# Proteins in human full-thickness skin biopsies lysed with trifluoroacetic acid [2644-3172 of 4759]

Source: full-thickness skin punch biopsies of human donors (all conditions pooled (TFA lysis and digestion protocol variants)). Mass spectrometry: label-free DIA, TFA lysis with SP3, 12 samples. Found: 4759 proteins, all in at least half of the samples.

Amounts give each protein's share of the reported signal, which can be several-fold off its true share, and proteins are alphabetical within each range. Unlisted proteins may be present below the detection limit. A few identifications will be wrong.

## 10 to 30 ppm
- ACBD3
- ACOT7
- ACSL4
- ACYP1
- ADISSP
- ADO
- ADRM1
- ADSL
- AGPAT1
- AGPAT3
- AIDA
- AIP
- AKAP13
- ALDH1L1
- AMDHD2
- ANK2
- ANO6
- AP1M2
- AP1S1
- AP3M1
- APOC1
- APOC2
- ARMC10
- ARMC8
- ARMT1
- ARRB1
- ASCC2
- ASH2L
- ASMTL
- ATG7
- ATP2B1
- ATP5IF1
- ATRN
- BACC1
- BAIAP2L1
- BCHE
- BTF3L4
- C11orf54
- C1QTNF2
- CAMK1D
- CAMSAP3
- CARM1
- CARS1
- CAV2
- CCAR1
- CCDC9
- CCDC93
- CD209
- CD248
- CD36
- CD99
- CDC42EP4
- CDK6
- CDV3
- CELF1
- CHMP1B
- CHMP6
- CLUH
- CNBP
- CNRIP1
- CNTN1
- COBLL1
- COMMD2
- COMMD5
- CORO2B
- CORO7
- COX5A
- COX7A1
- CPM
- CRISPLD2
- CROCC
- CRTAC1
- CSNK2A2
- CSPG4
- CTSA
- CTTNBP2NL
- CUL4A
- CXCL12
- CYBC1
- DBR1
- DDX23
- DEGS1
- DENND10
- DHRS4
- DMD
- DNAJC11
- DNAJC17
- DNAJC3
- DNM3
- DPYD
- DRAP1
- DSC2
- DTD1
- DYNLT1
- DYNLT3
- EBP
- EGLN1
- EIF1
- EIF5B
- ELANE
- ELMOD2
- EMC4
- EMILIN2
- ENAH
- ENDOU
- EPB41L1
- EPHB6
- ERBIN
- ERLIN1
- ESRP1
- EXOC4
- EXOC6B
- EXOC8
- FABP3
- FAF1
- FAHD2A
- FBLN7
- FBN1
- FCGBP
- FCGR2B/FCGR2C
- FECH
- FEN1
- FIBP
- FNTA
- FTO
- FUBP3
- GALNT1
- GALT
- GCA
- GCHFR
- GFPT1
- GIPC1
- GIT1
- GIT2
- GLA
- GLS
- GLYR1
- GMFG
- GMPPA
- GNL1
- GOLGB1
- GPAA1
- GPT
- GSK3B
- GSTT2B
- GTF2A2
- GTF2F2
- GTPBP1
- HAAO
- HAT1
- HDGFL3
- HINT3
- HMOX1
- HMOX2
- HPGD
- HPGDS
- HS1BP3
- HSD11B1
- HTATIP2
- HTRA2
- IAH1
- IDI1
- IGFBP6
- IGKV1-17
- IK
- ISLR
- ITIH5
- ITPRID2
- JAK1
- KLK10
- KLK5
- KPNA1
- KRT86
- LBP
- LGALS8
- LIG3
- LLGL1
- LPA
- LPCAT3
- LSM1
- LSM6
- LSP1
- LUC7L3
- MAB21L4
- MAN2B1
- MAP1LC3A
- MARK2
- MCM3
- MCM5
- MCM6
- MCM7
- MCU
- MICALL1
- MIPEP
- MMAB
- MMS19
- MOB2
- MPC2
- MPI
- MPO
- MRPL11
- MRPL39
- MRPL4
- MRPS34
- MRTO4
- MSMO1
- MST1
- MT-ND4
- MTOR
- MVK
- NAA15
- NADK2
- NAE1
- NAPG
- NASP
- NCK1
- NCKAP1L
- NDE1
- NDUFB1
- NECAP2
- NECTIN4
- NEDD4L
- NEK7
- NELFB
- NEMF
- NES
- NISCH
- NLRX1
- NOLC1
- NOMO3/NOMO1/NOMO2
- NRDC
- NT5C2
- NT5DC1
- NUBP1
- NUBP2
- NUDCD3
- NUDT1
- NUDT16
- NUP160
- NUP205
- NUP210
- OAS3
- P3H1
- PADI2
- PAFAH2
- PALM
- PAPSS1
- PC
- PCCA
- PCCB
- PCNP
- PDCD11
- PDGFRL
- PDHX
- PES1
- PGGT1B
- PI4KA
- PIGS
- PLCD1
- PLCG1
- PLEKHA1
- PLEKHA5
- PLEKHF1
- PLIN4
- PLOD3
- PMPCB
- PNN
- PNPLA8
- PNPO
- POFUT1
- POGLUT3
- POLR2B
- PPAT
- PPFIBP1
- PPID
- PPIE
- PPIH
- PPIL1
- PPP1R12B
- PPP1R2
- PPP5C
- PPP6C
- PREB
- PRKCA
- PRX
- PSMD9
- PTGR3
- PTK6
- PTPRA
- PTRH2
- PUM2
- RABGGTA
- RABL6
- RAE1
- RBM25
- RBMXL1
- RBP1
- RDH14
- REXO2
- RFTN1
- RNPS1
- ROCK1
- RP2
- RPE
- RPL23A
- RPL36AL
- RPL37
- RPL7L1
- RPS6KA1
- RRP1
- RRP12
- RTCA
- SAR1B
- SART1
- SEC23B
- SEC23IP
- SEC24B
- SEC63
- SEH1L
- SEPTIN5
- SEPTIN6
- SF1
- SF3A2
- SLC1A4
- SLC25A22
- SLC27A1
- SLC35F6
- SLC43A3
- SMAD2
- SNW1
- SNX15
- SNX27
- SOAT1
- SON
- SORBS2
- SPR
- SRPRA
- SRSF11
- SRSF4
- ST14
- STAB1
- STARD5
- STAT5B
- STEAP4
- STK3
- STRBP
- STX12
- STX8
- SULT1A3/SULT1A4
- SYNGR1
- TBC1D15
- TCEAL3
- TFAM
- TFAP2C
- THOP1
- THYN1
- TIPRL
- TM9SF2
- TMED4
- TMEM65
- TMTC3
- TOP1
- TP53BP2
- TPD52L1
- TPPP
- TRA2A
- TRADD
- TRAPPC5
- TRIP6
- TRMT112
- TSPAN14
- TUBG1
- TXLNA
- TXNRD1
- TXNRD2
- UBAP2L
- UBE2Z
- UBXN4
- UBXN6
- USP4
- VRK1
- WASHC2A/WASHC2C
- WASHC3
- WASHC4
- WDR48
- WDR5
- WDR91
- WNK1
- ZC3H15
- ZFR

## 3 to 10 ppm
- AADAC
- ABHD5
- ACE
- AFDN
- AFTPH
- AGO2
- AKT1
- APPL2
- ARAF
- ASCC3
- BABAM1
- BST1
- CC2D1B
- CD1C
- CDH5
- CEPT1
- CLPTM1
- CLYBL
- CNOT3
- COMMD4
- COQ6
- CRLF3
- CRYZL1
- CSNK2B
- CTCF
- CWF19L1
- CYB5B
- CYP27A1
- DAAM1
- DFFA
- DOCK9
- EIF2B2
- EIF2D
- EMC2
- ENSA
- EPN1
- EPS8
- FCN3
- FKBP15
- FN3K
- FNTB
- GALK2
- GGA1
- GIMAP1
- GMDS
- GOSR2
- GPLD1
- GRK2
- GSTA4
- GTPBP4
- HABP2
- HACL1
- HEATR5B
- HIP1R
- HOPX
- HSPBP1
- IL1RAP
- INPP5K
- KPRP
- L2HGDH
- LACTB
- MAP2
- MAP7D1
- MAPRE3
- MASP2
- MBLAC2
- MICAL1
- MPP1
- MRPS17
- MTX2
- MUC1
- NDUFV2
- NFYC
- NOP10
- NPEPL1
- NUDT2
- OARD1
- OCIAD1
- OCRL
- PACS1
- PACSIN3
- PARP10
- PCM1
- PECR
- PEX19
- PHLDB1
- PIGK
- PIK3C3
- PIK3R1
- PMM2
- PMPCA
- PRRC2C
- PTCD3
- PTGR2
- PWP2
- QTRT1
- RAB12
- RAB9A
- RBKS
- RETSAT
- RIC8A
- RPRD2
- RRAS2
- RRP9
- SCRN2
- SDR39U1
- SELL
- SGPL1
- SH3BGRL2
- SH3KBP1
- SIGMAR1
- SNAP29
- SNX12
- SPRR1A
- SRGAP2
- SRPK2
- STIM1
- TFAP2A
- TIMM50
- TM7SF2
- TMED1
- TMEM97
- TNS4
- TP53RK
- TPMT
- TPRG1
- TPRG1L
- TRAPPC4
- TRIP10
- TRPM4
- UACA
- UNC93B1
- UNG
- USP10
- VAC14
- WASH3P/WASH2P
- WASL
- WBP11
- ZNF207